Baculoviral IAP repeat-containing protein 3 (Birc3) in Mus musculus

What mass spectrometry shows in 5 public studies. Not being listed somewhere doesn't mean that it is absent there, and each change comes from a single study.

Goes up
• primary B cells from mouse lymph nodes, activated in culture | LPS + IL-4 stimulation vs naive | 3.5× (n=3)
• CD19+ B cells sorted from lymph nodes of adult C57BL/6 mice | LPS and IL-4 (24 h) vs naive | 1.9× (n=3)
• CD8+ T cells from wild-type mice | CD3/CD28 stimulation for 48 h vs not stimulated, Foxk1 knockout | 1.9× (n=4)
• cultured early preimplantation embryos of mice | MG132 (9 h) vs untreated (9 h) | 3.3× (n=2)
• immortalized adult-derived mouse microglial (IMG) cells | LPS (24 h) vs untreated, in wild type cells | 1.8× (n=3)
• MutuDC dendritic cell line from mouse | CpG vs mock | quantified only in CpG (n=3)

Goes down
• primary B cells from mouse lymph nodes | activated vs naive | 6.3× (n=3)
• cultured early preimplantation embryos of mice | untreated culture for 12 h vs 0 h | 3.7× (n=2)